**Large ribosomal subunit protein mL62 (MRPL58) in Homo sapiens [Q14197] (entries 1 to 228 of 684)**

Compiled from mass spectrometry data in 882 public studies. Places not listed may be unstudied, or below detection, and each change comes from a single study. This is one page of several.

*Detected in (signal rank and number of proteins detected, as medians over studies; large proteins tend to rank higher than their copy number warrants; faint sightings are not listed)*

- PEO1 cells: #280 of 6300 (1 study)
- 451Lu cells: #240 of 4000 (1 study)
- OV231 cells: #370 of 7200 (1 study)
- glioblastoma primary cells: #300 of 3200 (1 study)
- OV81.2 cells: #770 of 7200 (1 study)
- cultured adipocytes: #750 of 6000 (1 study)
- mammary xenograft tumor (Homo sapiens with Mus musculus): #890 of 8100 (1 study)
- double-positive cells: #910 of 5800 (1 study)
- stem cell-derived islets: #880 of 4700 (1 study)
- neurons: #990 of 5800 (1 study)
- blastocyst: #990 of 5800 (1 study)
- colorectal adenoma: #990 of 5200 (2 studies, 990 to 1000)
- SW1463 cells: #1300 of 8600 (1 study)
- pericytes (Homo sapiens with Severe acute respiratory syndrome coronavirus 2): #1100 of 6500 (1 study)
- H441 cells: #1200 of 7600 (3 studies, 1000 to 2200)
- pericytes (Homo sapiens with Human immunodeficiency virus 1 with Severe acute respiratory syndrome coronavirus 2): #1200 of 6500 (1 study)
- RCC4 cells: #1200 of 6300 (1 study)
- lung adenocarcinoma cells: #1200 of 7100 (2 studies, 670 to 1800)
- KM12C cells: #1200 of 6800 (1 study)
- OVCAR-3 cells: #1400 of 8700 (2 studies, 480 to 2300)
- VL-17A cells: #1200 of 6100 (1 study)
- prostate cancer cells: #1400 of 8400 (2 studies, 1200 to 1500)
- hESC-derived organoids: #1300 of 7200 (1 study)
- SW620 cells: #1200 of 6700 (4 studies, 1100 to 2200)
- induced hepatocytes: #1200 of 5900 (1 study)
- ovarian clear cell carcinoma cells: #1200 of 6100 (1 study)
- pancreatic cancer cells: #1300 of 5900 (2 studies)
- prostate tumor orthograft (Homo sapiens with Mus musculus): #920 of 3000 (1 study)
- neural progenitor cells: #1400 of 7300 (3 studies, 1100 to 3100)
- occipital artery: #1100 of 4200 (1 study)
- PSN1 cells: #1700 of 8900 (1 study)
- CD4+ T cells: #1600 of 7700 (2 studies, 1100 to 2000)
- cholangiocytes: #1500 of 7500 (1 study)
- MCF10A cells: #1500 of 6800 (6 studies, 800 to 2600)
- NCI-H660 cells: #1800 of 9500 (1 study)
- IMR-90 cells: #1600 of 7500 (1 study)
- proximal tubular epithelial cells: #1400 of 6400 (1 study)
- skeletal muscle myotubes: #1100 of 3600 (1 study)
- liver metastasis: #1600 of 7000 (1 study)
- temporal artery: #1200 of 4200 (1 study)
- KM12SM cells: #1500 of 6700 (1 study)
- Calu-3 cells: #1600 of 7400 (2 studies, 1600 to 1700)
- SW480 cells: #1600 of 6900 (7 studies, 1300 to 2900)
- valve interstitial cells: #1700 of 7600 (1 study)
- BE(2)-C cells: #1400 of 5400 (2 studies, 680 to 2200)
- HMC3 cells: #1700 of 8100 (2 studies, 780 to 2700)
- A431 cells: #1700 of 7900 (3 studies, 1700 to 2700)
- pericytes: #1600 of 6500 (1 study)
- A2780 cells: #1500 of 6100 (4 studies, 1400 to 1900)
- SK-N-SH cells (Homo sapiens with Severe acute respiratory syndrome coronavirus 2): #1300 of 4600 (1 study)
- neural stem cells: #1800 of 8400 (2 studies, 1400 to 2200)
- luminal progenitor cells: #1500 of 5800 (1 study)
- Panc 10.05 cells: #1500 of 5500 (1 study)
- lung tumor: #1700 of 6800 (2 studies, 860 to 2500)
- NCI-H23 cells: #1500 of 5400 (2 studies, 1400 to 1600)
- RD cells: #1800 of 7700 (2 studies, 1700 to 1900)
- OVSAHO cells: #1400 of 5000 (1 study)
- differentiated neurons: #1200 of 3200 (1 study)
- CaOV3 cells: #1500 of 5000 (1 study)
- LP-1 cells: #1900 of 8100 (1 study)
- HepG2 cells: #1600 of 6000 (20 studies, middle half 1100 to 2100)
- HD-MB03 cells: #1400 of 4300 (2 studies, 1200 to 1500)
- ES-2 cells: #1500 of 4800 (1 study)
- QBI-293 cells: #1800 of 7000 (1 study)
- N/TERT-1 keratinocytes: #1800 of 6900 (1 study)
- MCF7 and T47D cells: #1800 of 7400 (1 study)
- HEK293 Flp-In cells: #2000 of 8400 (1 study)
- JHOC-5 cells: #1800 of 6900 (2 studies, 1500 to 2000)
- iPSC-derived cardiomyocytes: #1700 of 6200 (5 studies, 1600 to 4200)
- telencephalic organoids: #1700 of 5900 (1 study)
- bladder cancer cell lines: #1500 of 4900 (1 study)
- cardiac microtissue: #1200 of 3300 (1 study)
- iPSC-derived cardioids: #1500 of 4600 (1 study)
- EA.hy926 cells: #1900 of 7900 (2 studies, 1400 to 2400)
- iPSC-derived neuronal cells: #1900 of 7600 (1 study)
- colon goblet cells: #1800 of 6800 (1 study)
- LNCaP cells: #1600 of 5000 (8 studies, middle half 1200 to 1800)
- EBC-1 cells: #1600 of 5000 (2 studies, 1300 to 1800)
- A375R cells: #1700 of 5600 (1 study)
- NB1 cells: #2000 of 8300 (2 studies, 1200 to 2900)
- MM.1S cells: #1700 of 5600 (8 studies, middle half 1400 to 2500)
- myocardium: #1200 of 2800 (1 study)
- bone marrow plasma cells: #1600 of 4900 (2 studies, 1500 to 1700)
- skin tumor: #1800 of 6500 (1 study)
- LS180 cells: #2400 of 11000 (1 study)
- mobilized peripheral blood CD34+ cells: #2100 of 8300 (1 study)
- choroid plexus organoids: #1800 of 6300 (1 study)
- HCT-15 cells: #1700 of 5900 (2 studies, 1100 to 2400)
- iPSC-derived cardiomyocyte differentiation culture: #1500 of 4400 (1 study)
- astrocytes (Homo sapiens with Human immunodeficiency virus 1 with Severe acute respiratory syndrome coronavirus 2): #1700 of 5600 (1 study)
- pluripotent stem cells: #1700 of 5600 (1 study)
- RC-K8 cells: #2000 of 7800 (1 study)
- patient-derived glioblastoma cells: #1500 of 4100 (1 study)
- BeWo b30 cells: #1500 of 4000 (1 study)
- SNU-C5 cells (Homo sapiens with Escherichia coli): #2200 of 9100 (1 study)
- fibroblasts (Homo sapiens with Human betaherpesvirus 5): #1900 of 6900 (1 study)
- frontal cortex: #1700 of 5500 (2 studies, 1500 to 1900)
- KURAMOCHI cells: #1600 of 5100 (1 study)
- H1299 cells: #2000 of 7500 (2 studies, 1400 to 2600)
- kidney tubules: #1600 of 5000 (1 study)
- CA1 region of hippocampus: #1700 of 5300 (1 study)
- prostate cancer organoids: #2000 of 7100 (1 study)
- limbal epithelial stem cells: #1500 of 4100 (1 study)
- SK-N-BE(2)-C cells: #1600 of 4700 (1 study)
- HT-29 cells: #2000 of 7500 (5 studies, 1100 to 3100)
- Calu-3 cells (Homo sapiens with Severe acute respiratory syndrome coronavirus 2): #2000 of 7400 (3 studies, 1500 to 2400)
- MD55A3 cells: #2100 of 7700 (1 study)
- colon organoids: #2100 of 7500 (1 study)
- induced neurons: #2100 of 7600 (3 studies, 1300 to 4300)
- MEG-01 cells: #2000 of 7300 (2 studies, 1500 to 2600)
- OPM-2 cells: #2200 of 8100 (1 study)
- LX-2 cells: #2000 of 7300 (2 studies, 1900 to 2200)
- 2-cell embryo: #1900 of 6100 (1 study)
- MOLM-13 cells: #1800 of 5800 (3 studies, 1800 to 2800)
- iPSC-derived microglia: #2000 of 6700 (2 studies, 1700 to 2200)
- MV4-11 cells: #1900 of 6300 (6 studies, 1200 to 2500)
- adrenal gland: #2000 of 6900 (2 studies, 1800 to 2200)
- H9 embryonic stem cells: #1600 of 4600 (1 study)
- astrocytes (Homo sapiens with Severe acute respiratory syndrome coronavirus 2): #1800 of 5600 (1 study)
- SNU-C5 cells: #2200 of 8000 (1 study)
- SH-SY5Y cells: #2100 of 7500 (12 studies, middle half 1700 to 2700)
- NIH:OVCAR-3 cells: #1700 of 4900 (1 study)
- SW1990 cells: #2000 of 7000 (1 study)
- leukemic stem/progenitor cells: #2100 of 7800 (1 study)
- Huh7 cells (Homo sapiens with Severe acute respiratory syndrome coronavirus 2): #1900 of 5900 (2 studies, 1600 to 2100)
- Huh7 cells: #2100 of 7300 (10 studies, middle half 1700 to 2600)
- GSC456 glioblastoma stem cells: #2100 of 7000 (1 study)
- HK-2 cells (Homo sapiens with Severe acute respiratory syndrome coronavirus 2): #1600 of 4300 (1 study)
- stem cell-derived cerebral organoids: #1800 of 5600 (1 study)
- intestinal organoid monolayers (Homo sapiens with microbial community): #2000 of 6300 (1 study)
- SK-OV-3 cells: #1700 of 4800 (3 studies, 1700 to 3000)
- HEK293 cells: #2000 of 6800 (37 studies, middle half 1700 to 2500)
- HaCaT cells: #2100 of 7100 (4 studies, 880 to 3200)
- neuroepithelial stem cells: #1400 of 3200 (1 study)
- Flp-In 293 cells: #2200 of 7700 (1 study)
- Purkinje cells: #1500 of 3400 (1 study)
- KM12 cells: #1900 of 5500 (2 studies, 1500 to 2300)
- KM12L4a cells: #1900 of 5600 (1 study)
- HL-60 cells: #1900 of 5500 (4 studies, 1600 to 2200)
- THP-1 macrophages: #1900 of 5500 (5 studies, 1200 to 3400)
- patient-derived tumoroids: #2100 of 6600 (1 study)
- AC16 cells: #2000 of 6500 (2 studies, 1700 to 2400)
- trophectoderm-like cells: #2400 of 8600 (1 study)
- A549 cells (Homo sapiens with Influenza A virus): #2100 of 7100 (4 studies, 2100 to 2400)
- iPSC-derived macrophages: #2200 of 7200 (2 studies, 2100 to 2200)
- induced pluripotent stem cells: #2300 of 7700 (14 studies, middle half 1700 to 2500)
- lung endothelial cells: #2400 of 8500 (1 study)
- coronary artery endothelial cells: #1800 of 4800 (2 studies, 1200 to 2300)
- umbilical vein endothelial cells: #2000 of 5900 (3 studies, 1100 to 2700)
- A549 cells: #2100 of 6400 (25 studies, middle half 1700 to 2400)
- rectal cancer: #1600 of 4000 (1 study)
- heart: #1700 of 4200 (3 studies, 1500 to 2300)
- type 2 skeletal muscle fibers: #1100 of 1900 (1 study)
- 293T cells (Homo sapiens with Severe acute respiratory syndrome coronavirus 2): #2300 of 7600 (1 study)
- Huh7 cells (Homo sapiens with MERS coronavirus): #2200 of 6900 (1 study)
- H460 cells: #1800 of 4800 (2 studies, 1700 to 1900)
- BT-20 cells: #2400 of 8100 (1 study)
- HT-1080 cells: #2400 of 8200 (3 studies, 1600 to 2800)
- MEL202 R625G-DEG cells: #2300 of 7900 (1 study)
- brain: #2000 of 5500 (2 studies, 1900 to 2100)
- kidney endothelial cells: #2400 of 8500 (1 study)
- HEK293T cells: #2100 of 6000 (32 studies, middle half 1700 to 2800)
- embryonic stem cells: #2200 of 7100 (6 studies, 1900 to 3500)
- 1321N1 cells: #2800 of 11000 (1 study)
- SEM cells: #2400 of 8100 (1 study)
- LS174T cells: #1800 of 4700 (2 studies, 1400 to 2200)
- BLM cells: #2400 of 7700 (1 study)
- NCI-H292 cells: #2100 of 6000 (1 study)
- iPSC-derived endothelial cells: #2200 of 6700 (1 study)
- LS1034 cells: #2400 of 7900 (1 study)
- pancreatic β-like cell spheroids: #1300 of 2400 (1 study)
- VCaP cells: #2100 of 6300 (2 studies, 1900 to 2300)
- 1BR3-hTERT cells: #2300 of 7400 (1 study)
- IGROV1 cells: #1900 of 5200 (1 study)
- amniotic fluid cells: #1400 of 2700 (1 study)
- pelvis: #2000 of 5400 (1 study)
- mesangial cells: #2200 of 6800 (1 study)
- THP-1 cells: #1900 of 5000 (16 studies, middle half 1400 to 2500)
- A549 cells (Homo sapiens with Simian adenovirus Y25 with Severe acute respiratory syndrome coronavirus 2): #2200 of 6400 (1 study)
- 293T cells: #2400 of 7600 (1 study)
- subcutaneous adipose tissue: #1900 of 4800 (2 studies, 870 to 2900)
- heart left ventricle: #2000 of 5500 (3 studies, 1200 to 2400)
- brain endothelial cells: #2500 of 8500 (1 study)
- MCF-7 cells: #2200 of 6400 (20 studies, middle half 2000 to 2700)
- skeletal muscle: #1500 of 2900 (4 studies, 1200 to 1900)
- type 1 skeletal muscle fibers: #1200 of 1900 (1 study)
- pancreas: #2200 of 6200 (1 study)
- AsPC-1 cells: #2300 of 6700 (1 study)
- NCI-H1975 cells: #2500 of 7900 (1 study)
- HEK293A cells: #1800 of 4400 (1 study)
- A549-hACE2 cells (Homo sapiens with Severe acute respiratory syndrome coronavirus 2): #2300 of 6700 (1 study)
- KYSE-270 cells: #2500 of 8300 (1 study)
- RERF-LC-KJ cells: #1600 of 3300 (1 study)
- A549-hACE2 cells: #2300 of 6700 (1 study)
- RH36 cells: #1800 of 4300 (1 study)
- cervical squamous cell carcinoma cells: #2200 of 6300 (1 study)
- glioblastoma cells: #2400 of 7200 (3 studies, 2000 to 3900)
- U-87 MG cells: #2500 of 7900 (2 studies, 2000 to 3000)
- kidney: #1900 of 4500 (3 studies, 1200 to 2700)
- HCT116 cells: #2100 of 5800 (23 studies, middle half 1800 to 2500)
- NCI-H2030 cells: #2200 of 6200 (1 study)
- pancreatic cancer cell lines: #1700 of 3500 (1 study)
- iPSC-derived midbrain dopaminergic neurons: #2300 of 6800 (2 studies, 1800 to 2800)
- brain microvascular endothelial cells: #2000 of 5100 (4 studies, 1700 to 2200)
- T-REx-293 cells: #2400 of 7100 (2 studies, 1500 to 3200)
- MIA PaCa-2 cells: #2200 of 6100 (8 studies, middle half 1800 to 2400)
- bile duct: #1900 of 4600 (1 study)
- cardiac organoids: #2100 of 5200 (2 studies, 1500 to 2600)
- transplanted colon organoids: #2000 of 4700 (1 study)
- skin organoid epidermis: #2400 of 7100 (1 study)
- AMO-1 cells: #2100 of 5300 (1 study)
- SU.86.86 cells: #2600 of 7900 (1 study)
- 22Rv1 cells: #2100 of 5200 (7 studies, 1300 to 2900)
- fibroblasts: #2400 of 6800 (5 studies, 1100 to 4700)
- exocrine pancreas: #2200 of 5800 (2 studies, 2000 to 2400)
- liver endothelial cells: #2700 of 8400 (1 study)
- HBLAK cells: #1400 of 2400 (1 study)
- gastric cancer cell lines: #2500 of 7500 (1 study)
- DU145 cells: #2300 of 6200 (2 studies, 2100 to 2500)
- embryoid bodies: #2500 of 7200 (1 study)
- MFM223 and MDA-MB-231 cells: #2400 of 6900 (1 study)
- HAP1 cells: #2500 of 7100 (10 studies, middle half 2200 to 3600)
- RPMI-8226 cells: #2300 of 6200 (2 studies, 2000 to 2600)
- DAOY cells: #2300 of 5900 (2 studies, 2000 to 2500)
- Flp-In T-REx 293 cells: #2700 of 8300 (1 study)
- OKF6/TERT1 cells: #1900 of 4100 (1 study)
- intestine: #1500 of 2600 (1 study)
- iPSC-derived neurons: #2400 of 6800 (6 studies, 1200 to 3400)